Danio rerio rab2a RAB2A, member RAS oncogene family

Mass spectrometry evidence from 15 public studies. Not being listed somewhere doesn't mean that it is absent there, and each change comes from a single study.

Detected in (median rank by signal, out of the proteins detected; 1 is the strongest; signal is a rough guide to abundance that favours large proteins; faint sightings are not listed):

PAC2 cells	no. 380 of 6400 (1 study)
endothelial cells	no. 280 of 2000 (1 study)
larval trunk	no. 490 of 5700 (1 study)
ventricle	no. 890 of 5000 (1 study)
atrium	no. 910 of 5300 (1 study)
larva	no. 520 of 1300 (1 study)
tectum and habenula	no. 430 of 720 (1 study)
telencephalon	no. 460 of 700 (1 study)
sperm	no. 1300 of 4700 (1 study)
testis	no. 620 of 1100 (1 study)
liver	no. 1400 of 5200 (1 study)
heart	no. 730 of 1200 (1 study)
eye	no. 1100 of 2700 (1 study)
embryo	no. 1100 of 2700 (2 studies, 1000 to 1300)
gastrointestinal tract	no. 1200 of 1700 (1 study)

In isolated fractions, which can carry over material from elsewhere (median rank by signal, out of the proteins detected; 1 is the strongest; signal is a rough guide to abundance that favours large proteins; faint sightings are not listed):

lens, nucleus	no. 160 of 1500 (1 study)
lens, cortex	no. 240 of 1600 (1 study)